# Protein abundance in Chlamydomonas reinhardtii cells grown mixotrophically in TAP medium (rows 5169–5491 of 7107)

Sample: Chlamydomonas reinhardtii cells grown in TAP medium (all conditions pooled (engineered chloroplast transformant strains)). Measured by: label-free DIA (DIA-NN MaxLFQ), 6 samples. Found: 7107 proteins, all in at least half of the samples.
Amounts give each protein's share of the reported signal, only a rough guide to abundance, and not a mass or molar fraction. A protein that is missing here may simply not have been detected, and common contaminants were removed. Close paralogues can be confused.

CHLRE_07g353350v5 (Transcription initiation factor TFIID subunit 9): 5.6 ppm; CHLRE_02g106250v5 (HTH La-type RNA-binding domain-containing protein): 5.6 ppm; CHLRE_03g204450v5 (4Fe-4S ferredoxin-type domain-containing protein): 5.6 ppm; CHLRE_12g485750v5 (STEEP1 domain-containing protein): 5.6 ppm; CHLRE_13g605800v5 (HSA domain-containing protein): 5.6 ppm; CHLRE_04g220600v5 (RAVE complex protein Rav1 C-terminal domain-containing protein): 5.6 ppm; CHLRE_09g411300v5 (Uncharacterized protein): 5.6 ppm; CHLRE_14g618860v5 (Uncharacterized protein): 5.6 ppm; CHLRE_06g260100v5 (Uncharacterized protein): 5.6 ppm; CHLRE_02g095117v5 (Protein kinase domain-containing protein): 5.6 ppm; CHLRE_11g467577v5 (MADS-box domain-containing protein): 5.6 ppm; CHLRE_07g314950v5 (DNA-directed RNA polymerase III subunit RPC6): 5.6 ppm; CHLRE_06g305000v5 (Uncharacterized protein): 5.6 ppm; CHLRE_09g411800v5 (Uncharacterized protein): 5.6 ppm; CHLRE_14g626500v5 (Uncharacterized protein): 5.6 ppm; rpoB2 (DNA-directed RNA polymerase subunit beta C-terminal section): 5.6 ppm; ECT (ethanolamine-phosphate cytidylyltransferase): 5.6 ppm; CHLRE_12g557950v5 (Uncharacterized protein): 5.6 ppm; CHLRE_16g672049v5 (PI3K/PI4K catalytic domain-containing protein): 5.6 ppm; CHLRE_02g112100v5 (Central apparatus associated protein C1a-86): 5.5 ppm; CHLRE_09g388000v5 ([RNA-polymerase]-subunit kinase): 5.5 ppm; CHLRE_09g416900v5 (Uncharacterized protein): 5.5 ppm; CHLRE_13g570450v5 (Uncharacterized protein): 5.5 ppm; CHLRE_07g341950v5 (Uncharacterized protein): 5.5 ppm; CHLRE_14g631200v5 (IC97/Casc1 N-terminal domain-containing protein): 5.5 ppm; CHLRE_14g627150v5 (NFACT RNA-binding domain-containing protein): 5.5 ppm; CHLRE_06g263050v5 (Uncharacterized protein): 5.5 ppm.
CHLRE_10g446250v5 (AAA+ ATPase domain-containing protein): 5.5 ppm; CHLRE_09g389208v5 (Uncharacterized protein): 5.5 ppm; CHLRE_14g613550v5 (Flagellar associated protein): 5.5 ppm; CHLRE_02g087200v5 (Uncharacterized protein): 5.5 ppm; CHLRE_15g635350v5 (type I protein arginine methyltransferase): 5.5 ppm; CHLRE_09g417100v5 (Uncharacterized protein): 5.5 ppm; CHLRE_12g557700v5 (Metallo-beta-lactamase domain-containing protein): 5.5 ppm; CHLRE_10g428500v5 (Fe2OG dioxygenase domain-containing protein): 5.5 ppm; CHLRE_09g416100v5 (J domain-containing protein): 5.5 ppm; CHLRE_08g378450v5 (GATA-type domain-containing protein): 5.5 ppm; CHLRE_14g626400v5 (Cytochrome P450): 5.5 ppm; CHLRE_03g155350v5 (FAD-binding FR-type domain-containing protein): 5.5 ppm; CHLRE_10g465000v5 (Protein kinase domain-containing protein): 5.5 ppm; CHLRE_01g016570v5 (Protein kinase domain-containing protein): 5.5 ppm; CHLRE_14g632759v5 (Tryptophan synthase beta chain-like PALP domain-containing protein): 5.5 ppm; CHLRE_02g096100v5 (Carbohydrate binding module family 25 domain-containing protein): 5.5 ppm; CHLRE_06g306000v5 (Glyoxal or galactose oxidase): 5.5 ppm; CHLRE_07g346750v5 (Pseudouridine synthase RsuA/RluA-like domain-containing protein): 5.5 ppm; CHLRE_03g161363v5 (Uncharacterized protein): 5.5 ppm; CHLRE_12g559350v5 (Oxidoreductase): 5.5 ppm; rps19 (Small ribosomal subunit protein uS19c): 5.5 ppm, detected in 5 of 6; CHLRE_09g410750v5 (Ferredoxin--nitrite reductase, chloroplastic): 5.5 ppm; CHLRE_03g184200v5 (Uncharacterized protein): 5.5 ppm; CHLRE_10g441600v5 (RAP domain-containing protein): 5.5 ppm; CHLRE_08g382150v5 (Uncharacterized protein): 5.4 ppm; CHLRE_09g390245v5 (Uncharacterized protein): 5.4 ppm; CHLRE_01g008891v5 (Rhodanese domain-containing protein): 5.4 ppm.
CHLRE_13g571251v5 (Sm domain-containing protein): 5.4 ppm; CHLRE_05g248250v5 (3-dehydroquinate synthase): 5.4 ppm; CHLRE_17g716150v5 (Ubiquitin-like domain-containing protein): 5.4 ppm; CHLRE_13g606200v5 (SAM-dependent MTase RsmB/NOP-type domain-containing protein): 5.4 ppm; CHLRE_16g648250v5 (Wings apart-like protein C-terminal domain-containing protein): 5.4 ppm; CHLRE_09g401663v5 (rRNA biogenesis protein RRP36): 5.4 ppm; CHLRE_11g468383v5 (Uncharacterized protein): 5.4 ppm; CHLRE_03g172700v5 (Uncharacterized protein): 5.4 ppm; CHLRE_12g507450v5 (Uncharacterized protein): 5.4 ppm; CHLRE_07g350550v5 (Endonuclease/exonuclease/phosphatase domain-containing protein): 5.4 ppm; CHLRE_03g190000v5 (PPM-type phosphatase domain-containing protein): 5.4 ppm; CHLRE_14g614850v5 (Flagellar associated protein): 5.4 ppm; CHLRE_03g148350v5 (Uncharacterized protein): 5.4 ppm; CHLRE_17g700300v5 (AAA+ ATPase domain-containing protein): 5.4 ppm; CHLRE_14g621100v5 (F-box domain-containing protein): 5.4 ppm; CHLRE_07g347980v5 (ABC1 atypical kinase-like domain-containing protein): 5.4 ppm; CHLRE_06g291650v5 (Uncharacterized protein): 5.4 ppm; CHLRE_03g182200v5 (Guanylate cyclase domain-containing protein): 5.4 ppm; CHLRE_01g003550v5 (Rhodanese domain-containing protein): 5.4 ppm; CHLRE_06g289450v5 (UDENN domain-containing protein): 5.4 ppm; CHLRE_11g467741v5 (Uncharacterized protein): 5.4 ppm; CHLRE_12g542450v5 (RNA helicase): 5.4 ppm; CHLRE_05g244350v5 (Uncharacterized protein): 5.4 ppm; CHLRE_16g686200v5 (alpha,alpha-trehalose-phosphate synthase (UDP-forming)): 5.4 ppm; CHLRE_01g032500v5 (J domain-containing protein): 5.4 ppm; CHLRE_19g750947v5 (AP2/ERF domain-containing protein): 5.4 ppm; CHLRE_12g555300v5 (Uncharacterized protein): 5.4 ppm.
CHLRE_03g207750v5 (Guanylate cyclase domain-containing protein): 5.4 ppm; CHLRE_01g000450v5 (Glycosyltransferase): 5.4 ppm; CHLRE_06g297150v5 (RWP-RK domain-containing protein): 5.4 ppm; CHLRE_17g740261v5 (Uncharacterized protein): 5.4 ppm; CHLRE_12g531700v5 (AMP deaminase): 5.4 ppm; CHLRE_01g001950v5 (Uncharacterized protein): 5.4 ppm; CHLRE_02g107900v5 (Uncharacterized protein): 5.4 ppm; CHLRE_06g254650v5 (Uncharacterized protein): 5.3 ppm; CHLRE_06g278138v5 (RAP domain-containing protein): 5.3 ppm; CHLRE_11g474850v5 (Pseudouridine synthase RsuA/RluA-like domain-containing protein): 5.3 ppm; CHLRE_11g467701v5 (Uncharacterized protein): 5.3 ppm; CHLRE_09g388060v5 (VDE lipocalin domain-containing protein): 5.3 ppm; CHLRE_01g026250v5 (Alpha-galactosidase): 5.3 ppm; CHLRE_02g088500v5 (SnoaL-like domain-containing protein): 5.3 ppm; CHLRE_01g055050v5 (Ubiquitin-like protease family profile domain-containing protein): 5.3 ppm; CrSAS-6 (Centriole protein): 5.3 ppm; CHLRE_02g075600v5 (DNA-directed RNA polymerase): 5.3 ppm; CHLRE_12g531800v5 (Uncharacterized protein): 5.3 ppm; CHLRE_09g403600v5 (Uncharacterized protein): 5.3 ppm; CHLRE_13g578012v5 (Methyltransferase small domain-containing protein): 5.3 ppm; CHLRE_10g434150v5 (Uncharacterized protein): 5.3 ppm; CHLRE_10g421050v5 (Tyrosine-protein kinase ephrin type A/B receptor-like domain-containing protein): 5.3 ppm; CHLRE_06g261026v5 (PDZ domain-containing protein): 5.3 ppm; CHLRE_07g340950v5 (Nucleotide-diphospho-sugar transferase domain-containing protein): 5.3 ppm; CHLRE_17g747147v5 (Uncharacterized protein): 5.3 ppm; CHLRE_01g043650v5 (Uncharacterized protein): 5.3 ppm; CHLRE_12g509400v5 (Uncharacterized protein): 5.3 ppm.
CHLRE_12g497652v5 (Cinnamoyl-CoA reductase): 5.3 ppm; CHLRE_08g360400v5 (Uncharacterized protein): 5.3 ppm; CHLRE_06g310100v5 (Protein kinase domain-containing protein): 5.3 ppm; CHLRE_17g698550v5 (Protein kinase domain-containing protein): 5.3 ppm; CHLRE_01g001678v5 (Protein kinase domain-containing protein): 5.3 ppm; CHLRE_16g663350v5 (Uncharacterized protein): 5.3 ppm; CHLRE_06g309750v5 (CFA20 domain-containing protein): 5.3 ppm; CHLRE_09g398030v5 (RRM domain-containing protein): 5.3 ppm; CHLRE_07g349400v5 (Uncharacterized protein): 5.2 ppm; CHLRE_01g022850v5 (Protein kinase domain-containing protein): 5.2 ppm; CHLRE_17g706050v5 (SRCR domain-containing protein): 5.2 ppm; CHLRE_08g359500v5 (Uncharacterized protein): 5.2 ppm; CHLRE_01g045450v5 (Uncharacterized protein): 5.2 ppm; CHLRE_03g152100v5 (Xrn1 N-terminal domain-containing protein): 5.2 ppm; CHLRE_10g438700v5 (Small-subunit processome Utp12 domain-containing protein): 5.2 ppm; CHLRE_02g144100v5 (Uncharacterized protein): 5.2 ppm; CHLRE_01g031050v5 (Transcription elongation factor SPT5): 5.2 ppm; CHLRE_10g422700v5 (Methyltransferase type 11 domain-containing protein): 5.2 ppm; CHLRE_12g516333v5 (Nuclease associated modular domain-containing protein): 5.2 ppm; CHLRE_12g486900v5 (tRNA-dihydrouridine(16/17) synthase): 5.2 ppm; CHLRE_12g489600v5 (S1 motif domain-containing protein): 5.2 ppm; CHLRE_16g679700v5 (TOG domain-containing protein): 5.2 ppm; CHLRE_14g631850v5 (Uncharacterized protein): 5.2 ppm; CHLRE_13g584700v5 (type II protein arginine methyltransferase): 5.2 ppm; CHLRE_12g561450v5 (Uncharacterized protein): 5.2 ppm; CHLRE_03g176200v5 (Uncharacterized protein): 5.2 ppm; CHLRE_11g482900v5 (Uncharacterized protein): 5.2 ppm.
CHLRE_03g205050v5 (Acyltransferase): 5.2 ppm; CHLRE_09g393580v5 (BRO1 domain-containing protein): 5.2 ppm; CHLRE_10g444000v5 (Uncharacterized protein): 5.2 ppm; CHLRE_10g464750v5 (Uncharacterized protein): 5.2 ppm, detected in 5 of 6; CHLRE_15g638100v5 (RAP domain-containing protein): 5.2 ppm; CHLRE_12g547450v5 (VPS9 domain-containing protein): 5.2 ppm; CHLRE_09g409300v5 (Uncharacterized protein): 5.2 ppm; CHLRE_13g573450v5 (Uncharacterized protein): 5.2 ppm; CHLRE_08g363800v5 (Coiled-coil domain-containing protein 115): 5.2 ppm; CHLRE_17g724950v5 (PIN domain-containing protein): 5.2 ppm; CHLRE_10g463600v5 (sn-1-specific diacylglycerol lipase): 5.2 ppm; CHLRE_03g163050v5 (Uncharacterized protein): 5.2 ppm; CHLRE_16g669750v5 (Uncharacterized protein): 5.2 ppm; CHLRE_01g015850v5 (Uncharacterized protein): 5.1 ppm; FAP100 (Cilia- and flagella-associated protein 100): 5.1 ppm; CHLRE_03g153250v5 (Uncharacterized protein): 5.1 ppm; CHLRE_12g551500v5 (J domain-containing protein): 5.1 ppm; CHLRE_17g729850v5 (Central apparatus associated protein C1a-18): 5.1 ppm; CHLRE_10g449200v5 (U-box domain-containing protein): 5.1 ppm; CHLRE_16g647800v5 (PPM-type phosphatase domain-containing protein): 5.1 ppm; CHLRE_14g619800v5 (Uncharacterized protein): 5.1 ppm; CHLRE_12g556650v5 (Anaphase-promoting complex subunit 4): 5.1 ppm; CHLRE_17g707500v5 (Translocase of chloroplast 159/132 membrane anchor domain-containing protein): 5.1 ppm; CHLRE_01g013050v5 (F-box domain-containing protein): 5.1 ppm; CHLRE_12g498650v5 (Aurora kinase): 5.1 ppm; CHLRE_13g588700v5 (Uncharacterized protein): 5.1 ppm; CHLRE_03g192600v5 (Thymidine kinase): 5.1 ppm.
CHLRE_03g205800v5 (Uncharacterized protein): 5.1 ppm; CHLRE_01g011350v5 (TAFII28-like protein domain-containing protein): 5.1 ppm; CHLRE_03g156700v5 (Uncharacterized protein): 5.1 ppm; CHLRE_16g665450v5 (MIR domain-containing protein): 5.1 ppm; CHLRE_06g255250v5 (Uncharacterized protein): 5.1 ppm; CHLRE_06g285750v5 (Uncharacterized protein): 5.1 ppm; CHLRE_07g318950v5 (C2 domain-containing protein): 5.1 ppm; CHLRE_01g023800v5 (PHD-type domain-containing protein): 5.1 ppm; CHLRE_04g233202v5 (Uncharacterized protein): 5.1 ppm; CHLRE_07g325717v5 (Uncharacterized protein): 5.1 ppm; CHLRE_12g499850v5 (non-specific serine/threonine protein kinase): 5.1 ppm; CHLRE_04g212150v5 (Uncharacterized protein): 5.1 ppm; CHLRE_07g350100v5 (Strawberry notch AAA domain-containing protein): 5.1 ppm; CHLRE_16g654550v5 (JmjC domain-containing protein): 5 ppm; CHLRE_09g393321v5 (Sulfotransferase): 5 ppm; CHLRE_05g235750v5 (DNA mismatch repair protein): 5 ppm; CHLRE_04g215400v5 (Protein kinase domain-containing protein): 5 ppm; CHLRE_14g628400v5 (Threonyl/alanyl tRNA synthetase SAD domain-containing protein): 5 ppm; CHLRE_02g145000v5 (Ribosome-binding factor A): 5 ppm; CHLRE_09g406500v5 (Wings apart-like protein C-terminal domain-containing protein): 5 ppm; CHLRE_09g391450v5 (Uncharacterized protein): 5 ppm; CHLRE_03g197200v5 (Uncharacterized protein): 5 ppm; CHLRE_01g019150v5 (Gamma-tubulin complex component): 5 ppm; CHLRE_16g651350v5 (Ubiquitin-like domain-containing protein): 5 ppm; CHLRE_12g517600v5 (RING-type E3 ubiquitin transferase): 5 ppm; CHLRE_16g694500v5 (J domain-containing protein): 5 ppm; CHLRE_07g347550v5 (ATPase AAA-type core domain-containing protein): 5 ppm.
CHLRE_05g239250v5 (U-box domain-containing protein): 5 ppm; CHLRE_33g758997v5 (SAP domain-containing protein): 5 ppm; CHLRE_07g344300v5 (Uncharacterized protein): 5 ppm; CHLRE_02g079000v5 (Flagellar associated protein): 5 ppm; CHLRE_24g755797v5 (SET domain-containing protein): 5 ppm; CHLRE_09g415450v5 (Kinesin-like protein): 5 ppm; CHLRE_09g412550v5 (Nucleotide-diphospho-sugar transferase domain-containing protein): 5 ppm; CHLRE_06g278127v5 (Uncharacterized protein): 5 ppm, detected in 5 of 6; CHLRE_14g614400v5 (Uncharacterized protein): 5 ppm; CHLRE_07g318350v5 (Uncharacterized protein): 5 ppm; CHLRE_09g396920v5 (Uncharacterized protein): 5 ppm; CHLRE_03g169750v5 (Flagellar associated protein): 5 ppm; CHLRE_09g414600v5 (Uncharacterized protein): 5 ppm; CHLRE_03g210289v5 (Uncharacterized protein): 5 ppm; CHLRE_01g023750v5 (Uncharacterized protein): 5 ppm; CHLRE_12g493900v5 (Uncharacterized protein): 5 ppm; CHLRE_03g183350v5 (SNF2 super family): 5 ppm; CHLRE_16g657950v5 (Uncharacterized protein): 5 ppm; CHLRE_01g029350v5 (Minichromosome loss protein Mcl1 middle region domain-containing protein): 4.9 ppm; CHLRE_07g346450v5 (Ferredoxin): 4.9 ppm; CHLRE_06g290350v5 (Uncharacterized protein): 4.9 ppm; CHLRE_14g628850v5 (Guanylate cyclase domain-containing protein): 4.9 ppm; CHLRE_10g462200v5 (protein acetyllysine N-acetyltransferase): 4.9 ppm; CHLRE_05g239450v5 (Tyrosine specific protein phosphatases domain-containing protein): 4.9 ppm; CHLRE_06g294500v5 (Fe2OG dioxygenase domain-containing protein): 4.9 ppm; CHLRE_17g731550v5 (Uncharacterized protein): 4.9 ppm; CHLRE_02g100750v5 (Elongator complex protein 5): 4.9 ppm.
CHLRE_14g627900v5 (Splicing factor subunit): 4.9 ppm; CHLRE_09g417250v5 (EGF-like domain-containing protein): 4.9 ppm; CHLRE_07g340750v5 (Exonuclease domain-containing protein): 4.9 ppm, detected in 5 of 6; CHLRE_13g579100v5 (Uncharacterized protein): 4.9 ppm; CHLRE_02g078966v5 (AAA+ ATPase domain-containing protein): 4.9 ppm; CHLRE_08g385150v5 (Uncharacterized protein): 4.9 ppm; CHLRE_07g334575v5 (Uncharacterized protein): 4.9 ppm; CHLRE_08g386000v5 (Agenet-like domain-containing protein): 4.9 ppm; CHLRE_01g014900v5 (START domain-containing protein): 4.9 ppm; CHLRE_07g325950v5 (SPX domain-containing protein): 4.9 ppm; CHLRE_14g611400v5 (Flagellar associated protein): 4.9 ppm; CHLRE_03g199500v5 (Flagellar associated protein): 4.9 ppm; CHLRE_01g038500v5 (Cytochrome P450): 4.9 ppm; CHLRE_02g095074v5 (Vacuolar protein sorting protein 11 C-terminal domain-containing protein): 4.9 ppm; CHLRE_06g270850v5 (SNF2 super family): 4.9 ppm; CHLRE_08g358567v5 (Uncharacterized protein): 4.9 ppm; CHLRE_01g016400v5 (Uncharacterized protein): 4.9 ppm; CHLRE_03g164200v5 (Uncharacterized protein): 4.9 ppm; CHLRE_09g415400v5 (Uncharacterized protein): 4.9 ppm; CHLRE_02g101750v5 (Uncharacterized protein): 4.9 ppm; CHLRE_07g348800v5 (Uncharacterized protein): 4.9 ppm; CHLRE_08g374300v5 (Ataxin-10 domain-containing protein): 4.9 ppm; CHLRE_06g267600v5 (Uncharacterized protein): 4.9 ppm; CHLRE_01g055412v5 (Uncharacterized protein): 4.9 ppm; CHLRE_01g041500v5 (Uncharacterized protein): 4.9 ppm; CHLRE_17g728700v5 (Protein kinase domain-containing protein): 4.9 ppm; CHLRE_03g164350v5 (Phospholipase/carboxylesterase/thioesterase domain-containing protein): 4.9 ppm.
CHLRE_01g001450v5 (Uncharacterized protein): 4.8 ppm; CHLRE_14g625550v5 (Flagellar associated protein): 4.8 ppm; CHLRE_06g269250v5 (Methyltransferase FkbM domain-containing protein): 4.8 ppm; CHLRE_14g608050v5 (BLTP2/FMP27/Hobbit C-terminal domain-containing protein): 4.8 ppm; CHLRE_09g395450v5 (Uncharacterized protein): 4.8 ppm; CHLRE_06g278186v5 (TIR domain-containing protein): 4.8 ppm; CHLRE_16g675950v5 (PHD-type domain-containing protein): 4.8 ppm; CHLRE_01g016001v5 (Uncharacterized protein): 4.8 ppm; CHLRE_17g703200v5 (CRAL-TRIO domain-containing protein): 4.8 ppm; CFAP157 (Cilia- and flagella-associated protein 157): 4.8 ppm; CHLRE_06g306950v5 (non-specific serine/threonine protein kinase): 4.8 ppm; adometdc (S-adenosylmethionine decarboxylase proenzyme): 4.8 ppm; CHLRE_09g389615v5 (Mac1): 4.8 ppm; CHLRE_17g729700v5 (Trafficking protein particle complex subunit 11 domain-containing protein): 4.8 ppm; CHLRE_14g616800v5 (Cilium assembly protein DZIP1 N-terminal domain-containing protein): 4.8 ppm; CHLRE_13g583100v5 (3-deoxy-D-manno-octulosonic-acid transferase N-terminal domain-containing protein): 4.8 ppm; CHLRE_11g467560v5 (Dynein axonemal assembly factor 4): 4.8 ppm; ars2 (Arylsulfatase): 4.8 ppm, detected in 3 of 6; CHLRE_03g169000v5 (F-box domain-containing protein): 4.8 ppm; CHLRE_12g518050v5 (Flagellar associated protein): 4.8 ppm; CHLRE_06g295150v5 (DUF2421 domain-containing protein): 4.8 ppm; CHLRE_03g203000v5 (Uncharacterized protein): 4.8 ppm; CHLRE_03g181450v5 (Tectonic domain-containing protein): 4.8 ppm; CHLRE_03g169350v5 (Uncharacterized protein): 4.7 ppm; CHLRE_50g761447v5 (SAM-dependent MTase RsmB/NOP-type domain-containing protein): 4.7 ppm; CHLRE_06g278253v5 (Uncharacterized protein): 4.7 ppm; CHLRE_07g339100v5 (Protein kinase domain-containing protein): 4.7 ppm.
CHLRE_09g397400v5 (Protochlorophyllide reductase): 4.7 ppm; CHLRE_12g547700v5 (Tubulin--tyrosine ligase-like protein 5): 4.7 ppm; CHLRE_02g095129v5 (Protein kinase domain-containing protein): 4.7 ppm; CHLRE_06g283600v5 (Uncharacterized protein): 4.7 ppm; CHLRE_12g544700v5 (PUM-HD domain-containing protein): 4.7 ppm; CHLRE_12g497800v5 (Uncharacterized protein): 4.7 ppm; CHLRE_17g739150v5 (PDZ domain-containing protein): 4.7 ppm; CHLRE_07g317300v5 (non-specific serine/threonine protein kinase): 4.7 ppm; CHLRE_10g439000v5 (ABC transporter domain-containing protein): 4.7 ppm; CHLRE_11g467650v5 (Uncharacterized protein): 4.7 ppm; CHLRE_03g194450v5 (Protein NEOXANTHIN-DEFICIENT 1): 4.7 ppm; CHLRE_12g538950v5 (DC-UbP/UBTD2 N-terminal domain-containing protein): 4.7 ppm; CHLRE_06g304650v5 (1-phosphatidylinositol 4-kinase): 4.7 ppm; CHLRE_03g187650v5 (Vitamin B6 photo-protection and homoeostasis-domain-containing protein): 4.7 ppm; CHLRE_02g073400v5 (Peptidase M3A/M3B catalytic domain-containing protein): 4.7 ppm; CHLRE_07g316725v5 (NYN domain-containing protein): 4.7 ppm; CHLRE_01g024400v5 (Trafficking protein particle complex subunit 8): 4.7 ppm; CHLRE_09g401350v5 (Plastid lipid-associated protein/fibrillin conserved domain-containing protein): 4.7 ppm; CHLRE_09g403650v5 (Aurora kinase): 4.7 ppm; CHLRE_17g699750v5 (Pherophorin domain-containing protein): 4.7 ppm; CHLRE_16g688863v5 (F-box domain-containing protein): 4.7 ppm; CHLRE_13g606800v5 (DUF218 domain-containing protein): 4.7 ppm; CHLRE_07g328600v5 (Uncharacterized protein): 4.7 ppm; CHLRE_07g355700v5 (G-patch domain-containing protein): 4.7 ppm; CHLRE_14g615050v5 (Very-long-chain enoyl-CoA reductase): 4.7 ppm; CHLRE_03g204150v5 (Intraflagellar transport protein 80): 4.7 ppm; CHLRE_17g709000v5 (Uncharacterized protein): 4.7 ppm.
CHLRE_12g514800v5 (Maf-like protein): 4.7 ppm; CHLRE_24g755697v5 (Protein kinase domain-containing protein): 4.7 ppm; CHLRE_01g045601v5 (Uncharacterized protein): 4.7 ppm; CHLRE_09g405150v5 (Pseudouridine synthase I TruA alpha/beta domain-containing protein): 4.7 ppm, detected in 4 of 6; CHLRE_07g315500v5 (F-box domain-containing protein): 4.6 ppm; CHLRE_10g454700v5 (Flagellar associated protein): 4.6 ppm; CHLRE_08g375000v5 (Uncharacterized protein): 4.6 ppm; CHLRE_10g461000v5 (Uncharacterized protein): 4.6 ppm; CDJ3 (Chloroplast DnaJ-like protein): 4.6 ppm; CHLRE_16g670973v5 (Uncharacterized protein): 4.6 ppm; CHLRE_10g463700v5 (Uncharacterized protein): 4.6 ppm; CHLRE_14g633000v5 (Sulfhydryl oxidase): 4.6 ppm; CHLRE_16g687950v5 (Electron transfer flavoprotein subunit alpha): 4.6 ppm, detected in 5 of 6; CHLRE_14g615200v5 (Flagellar associated protein): 4.6 ppm; CHLRE_12g511150v5 (Glycerol-3-phosphate dehydrogenase): 4.6 ppm; CHLRE_04g220200v5 (RCK N-terminal domain-containing protein): 4.6 ppm; CHLRE_17g711450v5 (t-SNARE coiled-coil homology domain-containing protein): 4.6 ppm; CHLRE_03g186550v5 (Telomere length regulation protein conserved domain-containing protein): 4.6 ppm; CHLRE_16g667750v5 (Uncharacterized protein): 4.6 ppm; CHLRE_14g620600v5 (Pherophorin domain-containing protein): 4.6 ppm; CHLRE_07g351300v5 (Anticodon-binding domain-containing protein): 4.6 ppm; CHLRE_01g023100v5 (AP2/ERF domain-containing protein): 4.6 ppm; CHLRE_16g694950v5 (Protein kinase domain-containing protein): 4.6 ppm; CHLRE_03g195050v5 (NADP-dependent oxidoreductase domain-containing protein): 4.6 ppm; CHLRE_12g520000v5 (RING-type domain-containing protein): 4.6 ppm; CHLRE_17g696300v5 (RING-type E3 ubiquitin transferase): 4.6 ppm.